Candida albicans ABP1 (Abp1p) [Q5AFA8]

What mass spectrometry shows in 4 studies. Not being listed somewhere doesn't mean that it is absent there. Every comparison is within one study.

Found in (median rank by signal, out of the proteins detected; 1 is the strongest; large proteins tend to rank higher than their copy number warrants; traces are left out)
cultured cells; rank 280 of 3600 (3 studies, 270 to 850)
bone marrow-derived macrophages (Mus musculus with Candida albicans); rank 1000 of 9300 (1 study)

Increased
Candida albicans SC5314 cells | Lee medium vs YNB minimal medium | 2x (n=4)